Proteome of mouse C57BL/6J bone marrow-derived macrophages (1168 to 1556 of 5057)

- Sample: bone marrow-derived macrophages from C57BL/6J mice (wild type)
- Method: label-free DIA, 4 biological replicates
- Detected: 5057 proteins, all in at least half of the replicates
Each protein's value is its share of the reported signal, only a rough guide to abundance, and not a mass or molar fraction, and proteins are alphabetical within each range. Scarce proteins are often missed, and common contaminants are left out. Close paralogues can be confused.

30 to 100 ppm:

- Abcd3
- Abhd14b
- Abi2/Abi1
- Abr
- Abraxas2
- Acadsb
- Aco1
- Acot9
- Acox3
- Acsl4
- Actr1b
- Adam8
- Adgre1
- Aimp1
- Aimp2
- Ak3
- Akr1c13
- Akr7a2
- Aldh16a1
- Aldh3a2
- Alg5
- Anp32e
- Ap1m1
- Ap3b2/Ap3b1
- Ap3d1
- Apeh
- Apoo
- Arap1
- Arcn1
- Arf5
- Arf6
- Arglu1
- Arrb1
- Arrb2
- Atg3
- Atp1a3
- Atp6ap1
- Babam1
- Bcap29
- Bcl2l1
- Brox
- Btk
- Bub3
- C1qa
- C1qbp
- C3ar1
- Cacybp
- Casp1
- Casp8
- Cbx3
- Cc2d1b
- Ccdc22
- Ccdc47
- Ccdc93
- Cd180
- Cd28
- Cd300a
- Cdc5l
- Celf2
- Chd4
- Chd5/Chd4
- Clcn7
- Cltb
- Copb1
- Copg1
- Cops8
- Copz1
- Cox6a1
- Cpd
- Cpne3
- Cpsf6
- Csde1
- Csnk2a1
- Csrp1
- Ctnnd1
- Cwc15
- Cyb5b
- Cybc1
- Cyth4
- D8Ertd738e
- Dbt
- Dctn1
- Dctn3
- Ddrgk1
- Ddx1
- Ddx19a
- Ddx6
- Dglucy
- Dnajc7
- Dnase2
- Dnmt1
- Dock10
- Dok2
- Dusp3
- Dynll2
- Eftud2
- Eif3f
- Eif3j1/Eif3j2
- Eif5
- Emc2
- Emc7
- Eny2
- Epb41
- Ephx1
- Eps15
- Eps15l1
- Erh
- Evl
- Fabp3
- Fam162a
- Farsa
- Fhl3
- Fkbp8
- Flii
- Flnc
- Flot2
- Fnbp1
- Fxyd5
- Gaa
- Galc
- Galnt2
- Gapvd1
- Gar1
- Gart
- Gcc1
- Gga1
- Glod4
- Glrx5
- Gmfb
- Gnaq
- Gnb1
- Gng12
- Grk2
- Gsdmd
- Gsk3b
- Gspt2/Gspt1
- Gstp1
- Hcfc1
- Hck
- Hdgfl2
- Hgs
- Hmgb3
- Hnrnpdl
- Hnrnpul1
- Hpcal1
- Hsph1
- Htatip2
- Hypk
- Ide
- Ilf3
- Ilk
- Impa1
- Inf2
- Ipo5
- Ipo7
- Iqgap2
- Irf2bp2
- Isoc1
- Itgav
- Itgb5
- Itsn1
- Itsn2
- Kars1
- Kif5c/Kif5a/Kif5b
- Kpna3
- Lars1
- Lnpep
- Lnpk
- Lonp1
- Lpcat2
- Lrpprc
- Lta4h
- Lyn
- Lypla1
- Magoh
- Magt1
- Map7d1
- Marcksl1
- Mars1
- Mat2b
- Max
- Mcm2
- Mcm3
- Mcm4
- Mcm5
- Mcm6
- Mcm7
- Mcts1
- Me2
- Mesd
- Metap2
- Mfsd1
- Mogs
- Mrpl50
- Mta2
- Mtap
- Mtatp8
- Mthfd1l
- Myg1
- Mylk
- Myo9b
- Naa50
- Naga
- Nans
- Napg
- Ncln
- Ndrg1
- Ndufa2
- Ndufa6
- Ndufb10
- Ndufb3
- Ndufb4
- Ndufs1
- Ndufs3
- Necap2
- Nfu1
- Nhlrc3
- Nop16
- Nop56
- Nqo2
- Nt5c2
- Nub1
- Nudcd2
- Nudcd3
- Nudt21
- Nup85
- Os9
- Otulin
- Pafah1b1
- Pafah1b3
- Pcca
- Pdap1
- Pdlim4
- Pf4
- Pgam5
- Pgrmc2
- Phf5a
- Pin1
- Pin4
- Pirb
- Plek
- Plgrkt
- Plxnb2
- Pmm2
- Pnn
- Ppm1g
- Ppm1h
- Ppp1cc
- Ppp1r12a
- Ppp1r14b
- Ppp1r9b
- Ppp2cb/Ppp2ca
- Ppp6r1
- Preb
- Prkacb
- Prkcd
- Prrc1
- Psma3
- Psmd14
- Psmd4
- Psmd5
- Psme3
- Ptpn18
- Ptpra
- Puf60
- Purb
- Pxn
- Pycr2
- Rab11fip5
- Rab31
- Rab35
- Rab3il1
- Rabac1
- Ralb
- Rbm25
- Rbms1
- Rcc1
- Rexo2
- Rftn1
- Ripk3
- Rnf114
- Rnps1
- Rp2
- Rpl22l1
- Rsl1d1
- Rufy1
- Ruvbl2
- S100a9
- Safb
- Sap18
- Sbds
- Sec23b
- Sec31a
- Sec61a1/Sec61a2
- Sec62
- Sf3a1
- Sf3a3
- Sf3b3
- Sgpp1
- Sh3bp1
- Sh3kbp1
- Sh3pxd2b
- Shtn1
- Sirt2
- Slc25a12
- Slc25a13
- Slc25a20
- Slc31a1
- Slc35f6
- Slc9a9
- Smap2
- Smarca5
- Smarcc2
- Smc1a
- Snrpb2
- Snw1
- Snx27
- Spag9
- Specc1
- Sppl2a
- Srgap2
- Srp54
- Srp9
- Srrm1
- Srrm2
- Srsf10
- Srxn1
- Stat1
- Stat6
- Steap3
- Stk4
- Stoml2
- Strap
- Sts
- Stx4
- Stx8
- Sugt1
- Sun2
- Swap70
- Taok3
- Tars1
- Tbxas1
- Tcerg1
- Tcof1
- Tlr7
- Tm9sf3
- Tmed4
- Tmem123
- Tmem19
- Tmsb4x
- Tmx3
- Tns3
- Tom1
- Tomm34
- Tomm70
- Top1
- Tpd52l2
- Tpr
- Tram1
- Trappc3
- Trim25
- Trpv2
- Twf1
- Txndc5
- U2surp
- Ubap2l
- Ube2d3
- Ube2k
- Ube2z
- Ubl5
- Ubtf
- Ubxn1
- Uchl1
- Uchl5
- Ufd1
- Upf1
- Uqcrfs1
- Usp39
- Vma22
- Vps11
- Vta1
- Vti1a
- Washc1
- Xdh
- Xpnpep1
- Zcchc8
- Znf207
- Zpr1
- Zyx